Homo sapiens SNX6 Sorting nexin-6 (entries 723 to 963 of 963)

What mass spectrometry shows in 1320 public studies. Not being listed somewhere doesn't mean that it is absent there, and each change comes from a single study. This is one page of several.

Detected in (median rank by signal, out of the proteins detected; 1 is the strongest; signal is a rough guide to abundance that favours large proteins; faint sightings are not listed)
- myocardium; rank 1800 of 2800 (1 study)
- T-REx-293 cells; rank 2800 of 7100 (2 studies, 2300 to 3300)
- epithelium overlying fibroblastic foci; rank 1700 of 2500 (1 study)
- CD8+ T cell clones; rank 1800 of 2800 (1 study)
- urothelial tumor cells; rank 2100 of 3700 (1 study)
- skin tumor; rank 2700 of 6500 (1 study)
- HEK293T cells (Homo sapiens with Severe acute respiratory syndrome coronavirus 2); rank 2500 of 5200 (1 study)
- heart; rank 2300 of 4300 (2 studies, 2200 to 2300)
- HGEK-16 gingival keratinocytes (Homo sapiens with Aggregatibacter aphrophilus with Aggregatibacter actinomycetemcomitans); rank 2000 of 3300 (1 study)
- SF188 cells; rank 1800 of 2800 (1 study)
- trophectoderm stem cells; rank 1900 of 3000 (1 study)
- glioblastoma primary cells; rank 1900 of 3200 (1 study)
- PLB-985 cells; rank 2700 of 5900 (1 study)
- SCC61 cells; rank 2000 of 3300 (1 study)
- primary hepatocytes; rank 2600 of 5400 (2 studies)
- KURAMOCHI cells; rank 2500 of 5100 (1 study)
- hepatocyte spheroids; rank 2100 of 3400 (2 studies, 1800 to 2400)
- HCT-15 cells; rank 2800 of 5900 (2 studies, 2200 to 3300)
- A375R cells; rank 2700 of 5600 (1 study)
- HMy2.C1R cells; rank 3200 of 7700 (1 study)
- NIH:OVCAR-3 cells; rank 2600 of 4900 (1 study)
- EGI-1 cells; rank 2800 of 5800 (1 study)
- premotor cortex; rank 2200 of 3700 (1 study)
- hepatocytes; rank 2400 of 4100 (5 studies, 1800 to 3100)
- occipital artery; rank 2400 of 4200 (1 study)
- OV231 cells; rank 3200 of 7200 (1 study)
- PEO1 cells; rank 3000 of 6300 (1 study)
- HSC-6 cells; rank 2100 of 3200 (1 study)
- ABC-1 cells; rank 2200 of 3300 (1 study)
- IMR-32 cells; rank 2100 of 3200 (1 study)
- RH36 cells; rank 2500 of 4300 (1 study)
- colorectal adenoma; rank 2800 of 5200 (2 studies)
- OVSAHO cells; rank 2800 of 5000 (1 study)
- OE33 cells; rank 2700 of 4600 (2 studies, 1800 to 3500)
- ES-2 cells; rank 2800 of 4800 (1 study)
- SeAx cells; rank 2400 of 3500 (1 study)
- LS174T cells; rank 3200 of 6000 (1 study)
- germinal vesicle oocytes; rank 3200 of 6000 (1 study)
- rectal cancer; rank 2600 of 4000 (1 study)
- parietal cortex; rank 2600 of 3700 (1 study)
- CaOV3 cells; rank 3100 of 5000 (1 study)
- soleus muscle; rank 3500 of 5800 (1 study)
- RCC4 cells; rank 3700 of 6300 (1 study)
- NCI-H660 cells; rank 4700 of 9500 (1 study)
- D283 Med cells; rank 5300 of 9600 (1 study)

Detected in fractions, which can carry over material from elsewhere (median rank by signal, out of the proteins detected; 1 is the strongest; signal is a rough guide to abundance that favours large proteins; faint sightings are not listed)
- HEK293T cells, gel filtration complex fractions; rank 120 of 1500 (1 study)
- ARPE-19 cells, early endosomes; rank 290 of 2600 (1 study)
- spinal cord, synaptoneurosomes; rank 450 of 5500 (1 study)
- NCI-H358 cells in decellularized lung scaffold, extracellular matrix extract (Homo sapiens with Rattus norvegicus); rank 340 of 3000 (1 study)
- K562 cells, NP-40-soluble fraction; rank 510 of 5400 (1 study)
- IMR-90 cells, soluble fraction; rank 620 of 7100 (1 study)
- appendix, lysosome-enriched fraction; rank 360 of 2100 (1 study)
- seminal plasma, extracellular vesicles; rank 380 of 2200 (1 study)
- placenta, extracellular matrix; rank 280 of 1100 (1 study)
- breast adipose tissue, extracellular vesicles; rank 400 of 2300 (1 study)
- HBEC34-KT cells, culture medium; rank 610 of 5000 (1 study)
- K562 cells, lysosomal insoluble fraction; rank 550 of 3600 (1 study)
- ARPE-19 cells, late endosomes; rank 460 of 2400 (1 study)
- fibroblasts, organelles (Homo sapiens with Murine respirovirus); rank 790 of 6700 (1 study)
- engineered vascular tissue, ECM-enriched extract (guanidine); rank 860 of 7800 (1 study)
- Caco-2 cells, extracellular vesicles; rank 400 of 1700 (1 study)
- HEK293F cells, cytoplasm; rank 740 of 5700 (1 study)
- fibroblasts, organelles; rank 800 of 6700 (1 study)
- SW480 cells, extracellular vesicles; rank 490 of 2000 (1 study)
- HCT116 cells, extracellular vesicles; rank 480 of 1800 (1 study)
- HEK293 cells, culture medium; rank 570 of 2500 (1 study)
- MDA-MB-231 cells, nucleus; rank 780 of 4600 (1 study)
- HEK293T cells, microsomes; rank 920 of 6400 (1 study)
- HIPEC cells, extracellular vesicles (Homo sapiens with Human betaherpesvirus 5); rank 550 of 2300 (1 study)
- fibroblasts, cytosol (Homo sapiens with Murine respirovirus); rank 890 of 5900 (1 study)
- fibroblasts, cytosol; rank 900 of 6100 (1 study)
- MDA-MB-231 cells, cytosol; rank 750 of 4200 (1 study)
- HIPEC cells, extracellular vesicles; rank 560 of 2200 (1 study)
- vascular smooth muscle cells, extracellular vesicles; rank 760 of 3900 (1 study)
- iPSC-derived astrocytes, extracellular vesicles; rank 770 of 3600 (1 study)
- engineered vascular tissue, soluble extract; rank 1200 of 8100 (1 study)
- metastatic melanoma tissue, extracellular vesicles; rank 1000 of 6000 (1 study)
- iPSC-derived astrocytes, extracellular vesicles (Homo sapiens with JC polyomavirus); rank 830 of 3600 (1 study)
- HUVEC, culture medium; rank 770 of 3100 (1 study)
- glioblastoma cells, mitochondria-associated membranes; rank 1200 of 7500 (1 study)
- iPSC-derived motor neurons, synaptosomes; rank 820 of 3300 (1 study)
- HEK293 cells, soluble fraction; rank 950 of 4200 (1 study)
- fetal cortex cerebroids, soluble ECM fraction; rank 780 of 2800 (1 study)
- LNCaP cells, extracellular vesicles; rank 930 of 3800 (1 study)
- A549 cells, early endosomes (Homo sapiens with Influenza A virus); rank 1300 of 7400 (1 study)
- MOLM-14 cells, extracellular vesicles; rank 830 of 2800 (1 study)
- HEK293 cells, cytosol; rank 920 of 3500 (1 study)
- virions (Human betaherpesvirus 5 with Homo sapiens); rank 830 of 2800 (1 study)
- iPSC-derived cortical neurons, insoluble fraction; rank 900 of 3200 (1 study)
- rhabdomyosarcoma cells, membranes; rank 1100 of 4500 (1 study)
- nasal epithelial cells, mucus; rank 1000 of 4000 (1 study)
- cerebral cortex, synaptoneurosomes; rank 1200 of 5400 (1 study)
- bronchial epithelial cells, mucus; rank 1000 of 4000 (1 study)
- kidney organoids, extracellular matrix; rank 1000 of 3500 (1 study)
- kidney organoids, cellular fraction; rank 1100 of 4100 (1 study)
- Jurkat cells, extracellular vesicles; rank 1100 of 4100 (2 studies, 1100 to 1200)
- neuroblastoma xenograft, plasma membrane; rank 1200 of 4400 (1 study)
- BEAS-2B cells, cytoplasm; rank 1100 of 3800 (1 study)
- BLaER1 cells, chromatin; rank 1300 of 4800 (1 study)
- foreskin fibroblasts, cytoplasm; rank 1400 of 5900 (1 study)
- naive pluripotent stem cells, chromatin; rank 1500 of 5600 (1 study)
- angular gyrus, sarkosyl-insoluble fraction; rank 1800 of 7500 (1 study)
- Huh7 cells, cytoplasm; rank 1600 of 5700 (1 study)

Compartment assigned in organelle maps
- cytosol; NCI-H1975 cells, NCI-H727 cells, HFFF2 cells, SGBS preadipocytes, THP-1 cells
- dense cytosol; MRC-5 cells, fibroblasts
- cytosol, including cytoskeleton; HCC827 cells, MCF7 cells, U251 cells

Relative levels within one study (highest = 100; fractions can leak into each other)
- Kupffer cells 100, liver sinusoidal endothelial cells 70, hepatic stellate cells 68, hepatocytes 11
- foreskin fibroblasts 100, embryoid bodies 53, induced pluripotent stem cells 46
- embryoid bodies 100, foreskin fibroblasts 97, embryonic stem cells 54
- RS4;11 cells 100, MM1 cells 92, Mono-Mac-6 cells 82, OCI-AML5 cells 81, down to PLB-985 cells 32
- NALM-16 cells 100, MN-60 cells 88, COG-LL-355h cells 84, Kasumi-2 cells 79, down to P12-ICHIKAWA cells 45
- foreskin fibroblasts 100, 2102Ep cells 45, embryonic stem cells 37
- HUVEC 100, iPSC-derived endothelial cells 73, induced pluripotent stem cells 29
- HLE cells 100, SNU-387 cells 96, SNU-182 cells 71, HepG2 cells 69, down to HuH-6 cells 32
- NCI-H2030 cells 100, MCF7 cells 86, SK-MEL-147 cells 81, LPS141 cells 73, down to A431 cells 48
- SW1990 cells 100, Panc 10.05 cells 81, HPAC cells 68, PANC-1 cells 67, down to MIA PaCa-2 cells 52
- HLE cells 100, SNU-387 cells 95, PH5CM-LTb1 cells 76, PH5CH-LTm cells 74, down to Huh-6 cells 32
- fractions of neural stem cells: cytosol 100, whole 96, nucleus 26
- T47D cells mitochondria 100, MCF-12F cells mitochondria 26, MDA-MB-231 cells mitochondria 14
- fractions of HEK293T cells: whole 100, microsomes 76, REEP5-positive ER membrane vesicles 35
- fractions of HEK293T cells: whole 100, microsomes 86, SEC61b-positive ER membrane vesicles 44
- fractions of MDA-MB-231 cells: small extracellular vesicles 100, motile vesicles 48, blebbisomes 47, large extracellular vesicles 46

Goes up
- human 22Rv1 prostate cancer cells; PeS-9 (4 µM, 48 h) vs DMSO vehicle: 1.5x (n=3)
- high-abundance-protein-depleted serum from adult humans; COVID-19 patients vs healthy controls: 1.5x (n=7)
- human Calu-3 cells; SARS-CoV-2 infection (24 h) vs mock: 1.4x (n=3)
- engineered cardiac microtissues from human embryonic stem cell-derived cardiomyocytes and fibroblasts; hESC-macrophage engraftment vs no macrophages, day 3: 1.6x (n=7)
- normal human dermal fibroblasts cultured in vitro; conversion into adipocyte-like cells vs non-converted fibroblasts: 1.9x (n=6)
- embryoid bodies differentiated from human HS980 embryonic stem cells vs human HS980 embryonic stem cells; embryoid body differentiation vs undifferentiated stem cells: 1.8x (n=3)
- esophageal epithelial biopsies from adults; eosinophilic esophagitis vs healthy control: 1.5x (n=10)
- human EW-1 Ewing sarcoma cells with doxycycline-inducible EWSR1-FLI1 shRNA; doxycycline-induced EWSR1-FLI1 knockdown vs untreated: 1.6x (n=3)
- patient-derived GNS166 glioma stem cells cultured as adherent neural stem cell cultures; 5 µM FRB44 vs untreated: 1.9x (n=4)
- patient-derived GNS166 glioma stem cells cultured as adherent neural stem cell cultures; 5 µM FRB56 vs untreated: 1.7x (n=4)
- human HCC827 lung adenocarcinoma cells; gefitinib-resistant HCC827/GR vs parental HCC827: 1.5x (n=3)
- human HCT116 colorectal cancer cells; CSC-enriched spheroids in serum-free 3D culture vs adherent parental cells in serum-containing medium: 2.1x (n=3)
- human HEK293 cells; MRPS31 knockout vs wild type: 1.5x (n=4)
- human HT-29 colorectal adenocarcinoma cells; 25 µM mitragynine (24 h) vs DMSO vehicle: 1.9x (n=5)
- human HT-29 colorectal adenocarcinoma cells; 50 µM mitragynine (24 h) vs DMSO vehicle: 1.6x (n=5)
- human hTERT RPE-1 retinal pigment epithelial cells; ionizing radiation-induced senescence vs proliferating cells: 1.8x (n=4)
- NP-40-insoluble fraction of human IMR90 lung fibroblasts; replicative senescent vs proliferative: 1.5x (n=4)
- induced hepatocytes differentiated from human iPSCs in culture vs human induced pluripotent stem cells; induced hepatocytes vs iPSCs, both control: 1.9x (n=5)
- H9 human embryonic stem cells differentiating into induced neurons by NGN2 induction; day 8 vs day 0 of neuronal differentiation: 1.4x (n=2)
- H9 human embryonic stem cells differentiating into induced neurons by NGN2 induction; day 10 vs day 0 of neuronal differentiation: 1.5x (n=2)
- H9 human embryonic stem cells differentiating into induced neurons by NGN2 induction; day 12 vs day 0 of neuronal differentiation: 1.4x (n=2)
- human iPSC-derived NGN2-induced glial-free excitatory neurons (igNeurons) differentiated from iPSCs; 9 days of differentiation vs undifferentiated iPSCs: 1.6x (n=3)
- human iPSC-derived NGN2-induced glial-free excitatory neurons (igNeurons) differentiated from iPSCs; day 40 neurons vs undifferentiated iPSCs: 1.7x (n=3)
- human iPSC-derived cells carrying doxycycline-inducible NGN2, cultured feeder-free; day 7 of neuronal induction vs undifferentiated iPSCs: 1.9x (n=3)
- human iPSC-derived cells carrying doxycycline-inducible NGN2, cultured feeder-free; day 14 of neuronal induction vs undifferentiated iPSCs: 1.7x (n=3)
- human iPSC-derived cardiomyocytes; day 60 vs day 5 of maturation, wild type: 1.7x (n=3)
- human iPSC-derived cardiomyocytes; day 60 vs day 5 of maturation, cTnC D65A mutant: 1.9x (n=3)
- human iPSC-derived endothelial cells vs human induced pluripotent stem cells; iPSC-derived endothelial cells (day 21) vs undifferentiated iPSCs: 2.6x (n=3)
- human induced pluripotent stem cells differentiated into keratinocytes in culture; day 17 of differentiation vs day 0: 1.9x (n=5)
- human MHH-ES-1 Ewing sarcoma cells with doxycycline-inducible EWSR1-FLI1 shRNA; doxycycline-induced EWSR1-FLI1 knockdown vs untreated: 1.8x (n=3)
- primary human monocyte-derived macrophages differentiated in vitro from blood CD14+ monocytes; M2a (M-CSF, then IL-4 and IL-13) vs M1 (GM-CSF, then LPS and IFN-γ): 3x (n=4)
- primary human monocyte-derived macrophages differentiated in vitro from blood CD14+ monocytes; M2c (M-CSF, then IL-10) vs M1 (GM-CSF, then LPS and IFN-γ): 3x (n=4)
- neural progenitor cells differentiated from human induced pluripotent stem cells vs human induced pluripotent stem cells; neural progenitor cells vs pluripotent stem cells: 1.6x (n=6)
- 3D neural stem cell spheroids derived from human SBAD2 iPSCs by neural induction vs human SBAD2 induced pluripotent stem cells; day 21 neural stem cells vs day 0 iPSCs: 2x (n=5)
- formalin-fixed paraffin-embedded pancreas tissue from people; pancreatic ductal adenocarcinoma vs normal: 1.9x (n=9)
- human RD-ES Ewing sarcoma cells with doxycycline-inducible EWSR1-FLI1 shRNA; doxycycline-induced EWSR1-FLI1 knockdown vs untreated: 1.5x (n=3)
- human ReNcell neural stem cells differentiated into neurons; day 18 vs day 0 of neuronal induction, 2D culture: 1.3x (n=2)
- human SKOV3-IP1 ovarian cancer cells; 500 nM decitabine vs untreated: 1.6x (n=3)
- human pluripotent stem cells differentiating into cerebral organoids; 8 days vs 0 min of differentiation: 1.3x (n=4)
- PMA-differentiated human THP-1 macrophages vs human THP-1 cells; PMA-differentiated M0 macrophages vs undifferentiated THP-1 monocytes: 1.8x (n=3)
- extracellular vesicles from human U266 multiple myeloma cells vs extracellular vesicles from human MM.1s multiple myeloma cells; U266 EVs vs MM.1s EVs: 4.4x (n=3)

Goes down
- extracellular vesicles isolated from human amniotic fluid; term vs second trimester gestation: 1.5x (n=6)
- primary B cells isolated from human peripheral blood and cultured; EBV infection (2 days) vs uninfected: 1.5x (n=3)
- primary B cells isolated from human peripheral blood and cultured; EBV infection (4 days) vs uninfected: 1.8x (n=3)
- primary B cells isolated from human peripheral blood and cultured; EBV infection (7 days) vs uninfected: 1.9x (n=3)
- primary B cells isolated from human peripheral blood and cultured; EBV infection (14 days) vs uninfected: 2.1x (n=3)
- primary B cells isolated from human peripheral blood and cultured; EBV infection (28 days) vs uninfected: 2.4x (n=3)
- human bone marrow-derived mesenchymal stromal cells expanded in culture; adipogenic differentiation (14 days) vs undifferentiated: 1.7x (n=5)
- human Caki-1 clear cell renal carcinoma cells; ERRα shRNA knockdown vs control shRNA: 1.5x (n=3)
- human neocortex-derived neuroepithelial stem cell cultures; 60 days of differentiation vs undifferentiated stem cells: 1.6x (n=3)
- human HT-1080 fibrosarcoma cells; RSL3 vs vehicle (DMSO): 1.4x (n=3)
- day-12 induced neurons derived from human H9 embryonic stem cells; Torin vs untreated, in quintuple ER-phagy receptor knockout: 1.6x (n=3)
- human induced pluripotent stem cells 201B7 vs human dermal fibroblasts HDF1388 in culture; iPSC 201B7 vs parental dermal fibroblasts: 2x (n=3)
- human Ff-I01 iPSCs differentiated into hepatocyte-like cells in 2D culture; day 7 of differentiation vs day 0 iPSCs: 1.9x (n=3)
- human Ff-I01 iPSCs differentiated into hepatocyte-like cells in 2D culture; day 9 of differentiation vs day 0 iPSCs: 1.4x (n=3)
- human Ff-I01 iPSCs differentiated into hepatocyte-like cells in 2D culture; day 11 of differentiation vs day 0 iPSCs: 1.3x (n=3)
- human Ff-I01 iPSCs differentiated into hepatocyte-like cells in 2D culture; day 17 of differentiation vs day 0 iPSCs: 1.5x (n=2)
- lysosomes isolated by Lyso-IP from human K562 CRISPRi cells (total lysosomal extract); ATP6V1E1 knockdown vs non-targeting control: 1.4x (n=3)
- human MDA-MB-231 breast cancer cells; wild-type CXCR4 overexpression vs control: 2.8x (n=3)
- WHO grade I meningioma tumour tissue from patients; formalin-fixed paraffin-embedded vs fresh frozen preservation: 1.5x (n=8)
- formalin-fixed paraffin-embedded soft tissue sarcoma tumours from patients; leiomyosarcoma vs undifferentiated pleomorphic sarcoma: 1.6x (n=10)
- formalin-fixed paraffin-embedded soft tissue sarcoma tumours from patients; synovial sarcoma vs undifferentiated pleomorphic sarcoma: 1.6x (n=8)
- sonicate fluid from arthroplasty components removed at revision surgery from people; periprosthetic joint infection vs non-infectious arthroplasty failure: 1.9x (n=24)

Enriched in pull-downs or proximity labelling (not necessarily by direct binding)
- streptavidin pull-downs from human A2780 ovarian cancer cells expressing mycBirA*; mycBirA*-Rab11a vs mycBirA* alone: 5.5x (n=4)
- streptavidin pull-downs from human A2780 ovarian cancer cells expressing mycBirA*; mycBirA*-Rab25 vs mycBirA* alone: 4.7x (n=4)
- streptavidin pull-downs of biotinylated proteins from human ARPE-19 cells stably expressing BirA* fusions; TMEM98-BirA* pull-down vs BirA* alone: 2x (n=3)
- anti-HA immunoprecipitates from human ARPE19 cells with doxycycline-inducible CLN3-HA; CLN3-HA pull-down in complete medium vs control pull-down: quantified only in CLN3 basal (n=3)
- anti-HA immunoprecipitates from human ARPE19 cells with doxycycline-inducible CLN3-HA; CLN3-HA pull-down under starvation vs control pull-down: quantified only in CLN3 starved (n=3)
- anti-FLAG pull-downs from human BT-16 atypical teratoid rhabdoid tumor cells; 3xFLAG-AMBRA1 pull-down vs 3xFLAG alone: 2.2x (n=5)
- anti-FLAG pull-downs from human CHLA-266 atypical teratoid rhabdoid tumor cells; 3xFLAG-AMBRA1 pull-down vs 3xFLAG alone: 2x (n=5)
- anti-FLAG pull-downs from human CHLA-266 atypical teratoid rhabdoid tumor cells; 3xFLAG-AMBRA1 pull-down vs 3xFLAG alone, both with pevonedistat: 2.2x (n=5)
- streptavidin pull-downs from human cells expressing MyrPalm-BirA*; biotin vs no biotin in MyrPalm-BirA* cells: 6x (n=4)
- immunoprecipitates from human EFE184 endometrial cancer cells; anti-p110alpha pull-down vs IgG control: quantified only in p110alpha IP (n=3)
- streptavidin pull-downs of biotinylated proteins from human HAP1 cells; TurboID-PARP7 pull-down vs parental cells without TurboID: 7.7x (n=3)
- BirA*-FLAG bait BioID streptavidin pull-downs from human Flp-In T-REx 293 cells; Kir2.1 Δ314-315 mutant BioID vs transmembrane control BioID: 8.6x (n=3)
- proximity-labelled proteins in human Flp-In T-REx 293 UPF3B knockout cells; TurboID-UPF3B wild type vs TurboID control: quantified only in UPF3B wild type (n=3)
- streptavidin pull-downs from human HEK293T cells; miniTurbo-CSNK1G1 (30 min biotin) vs miniTurbo-V5 alone (60 min biotin): quantified only in CK1γ1 bait (n=3)
- streptavidin pull-downs from human HEK293T (Flp-In T-REx 293) cells with tetracycline-induced expression of the biotin ligase BirA*, grown with biotin; PSMA4-BirA* pull-down vs BirA* alone: 3.8x (n=4)
- streptavidin pull-downs from human HEK293T (Flp-In T-REx 293) cells with tetracycline-induced expression of the biotin ligase BirA*, grown with biotin; PSMC2-BirA* pull-down vs BirA* alone: 4.4x (n=4)
- streptavidin pull-downs of biotinylated proteins from human HMC-1.2 mast cell leukemia cells expressing IRE1β-TurboID vs streptavidin pull-downs of biotinylated proteins from human HMC-1.2 mast cell leukemia cells expressing V5-TurboID; IRE1β-TurboID vs V5-TurboID control, both with DMSO: 6.8x (n=3)
- streptavidin pull-downs of biotinylated proteins from human HMC-1.2 mast cell leukemia cells expressing IRE1β-TurboID vs streptavidin pull-downs of biotinylated proteins from human HMC-1.2 mast cell leukemia cells expressing V5-TurboID; IRE1β-TurboID vs V5-TurboID control, both with tunicamycin: 4.9x (n=3)
- anti-FLAG pull-downs from human MDA-MB-231 cells; Flag-UBL3 pull-down vs Flag empty vector: 5.6x (n=3)
- streptavidin pull-downs of biotinylated proteins from human MRC-5/hTERT lung fibroblasts expressing TurboID fusions; IFNAR2-TurboID vs Lyn11-GFP-TurboID, no IFN-α2: quantified only in IFNAR2 0 min (n=3)
- streptavidin pull-downs of biotinylated proteins from human MRC-5/hTERT lung fibroblasts expressing TurboID fusions; IFNAR2-TurboID vs Lyn11-GFP-TurboID, both with IFN-α2 for 60 min: quantified only in IFNAR2 60 min (n=3)
- streptavidin-type (NeutrAvidin) enrichment of probe-labelled proteins from human SJSA-1 cells; OB-b3 probe vs parent compound OB-b alone: quantified only in probe (n=4)
- anti-FLAG pull-downs from human U87-MG glioblastoma cells stably expressing NCOA7-AS constructs; 3xFLAG-NCOA7-AS pull-down vs control pull-down: 700x (n=3)

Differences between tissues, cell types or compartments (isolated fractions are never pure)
- Homo sapiens; embryonal carcinoma cells vs foreskin fibroblasts: 2.1x lower (n=3)
- Homo sapiens A549 cells; late vs early endosomes, infected without amphotericin B: 2.5x lower (n=3)
- Homo sapiens; primary adipocytes vs stromal vascular fraction: 1.8x lower (n=7)
- archival FFPE triple-negative breast cancer tissue, laser-microdissected cellular neighborhoods; immune-enriched vs tumor-enriched cellular neighborhood: 2.6x higher (n=4)
- Homo sapiens CD4+ T cells; nucleus vs cytosol, resting cells: 4.8x lower (n=3)
- Homo sapiens CD4+ T cells; membrane/organelle fraction vs cytosol, resting cells: 2.7x lower (n=3)
- Homo sapiens; CD8+ T cells vs B cells: 2.2x lower (n=4)
- Homo sapiens; embryonic stem cells vs foreskin fibroblasts: 2.6x lower (n=3)
- laser-capture microdissected formalin-fixed lung tissue from humans; fibroblastic foci vs IPF alveoli: 4x higher (n=12)
- Homo sapiens; fibroblasts vs iPSCs: 2.1x higher (n=3)
- Homo sapiens; foreskin fibroblasts vs H9 embryonic stem cells: 1.4x higher (n=3)
- Homo sapiens; foreskin fibroblasts vs HS980 embryonic stem cells: 1.8x higher (n=3)
- Homo sapiens HEK293F cells; nuclear fraction vs cytoplasmic fraction: 5.6x lower (n=4)
- human HEK293T cells expressing cleavable epitope-tagged REEP5; microsomes vs cell lysate: 1.4x lower (n=3)
- Homo sapiens; hepatic stellate cells vs hepatocytes: 6.7x higher (n=3)
- Homo sapiens; Huh-7 Lunet hepatoma cells vs HEK293 cells: 1.9x lower (n=4)
- Homo sapiens; HUVECs vs iPSCs: 3.1x higher (n=3)
- Homo sapiens; hiPS cells vs HEK293 cells, both carrying inducible KRAB-dCas9: 1.6x lower (n=3)
- Homo sapiens; liver sinusoidal endothelial cells vs hepatocytes: 6.5x higher (n=3)
- extracellular vesicles from human MDA-MB-231 breast cancer cells; MoVes vs small EVs: 1.9x lower (n=3)
- Homo sapiens; monocytes vs CD8+ T cells: 1.6x higher (n=4)
- human neural stem cells; nucleus vs whole cell input: 3.4x lower (n=4)
- human neural stem cells; nucleus vs cytosol: 3.8x lower (n=4)
- Homo sapiens; stroma vs tumor epithelium: 1.8x higher (n=15)
- Homo sapiens; PC3 vs 22RV1 cells, both vehicle controls in full medium: 4.6x higher (n=2)
- Homo sapiens; RKO cells vs iPSCs: 1.5x higher (n=3)
- Homo sapiens; subacromial bursa vs supraspinatus tendon: 1.6x higher (n=7)
- laser-microdissected formalin-fixed post-mortem human brain tissue; white matter vs cortex in control brain: 2.5x higher (n=3)

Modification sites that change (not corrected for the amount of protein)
- S116 phosphorylation (Q9UNH7): human pancreatic ductal adenocarcinoma cells; copanlisib (24 h) vs vehicle control (24 h): 2x higher (n=3)
- S116 phosphorylation (Q9UNH7): human pancreatic ductal adenocarcinoma cells; copanlisib plus subasumstat (24 h) vs vehicle control (24 h): 2x higher (n=3)
- S194 phosphorylation (Q9UNH7): human HaCaT cells; 10% serum (10 min) vs untreated: 3.7x higher (n=4)
- S194 phosphorylation (Q9UNH7): human ML-1 cells; 10% serum (10 min) vs untreated: 1.8x higher (n=4)
- S314 phosphorylation (Q9UNH7): human ML-1 cells; 10% serum (10 min) vs untreated: 9x higher (n=4)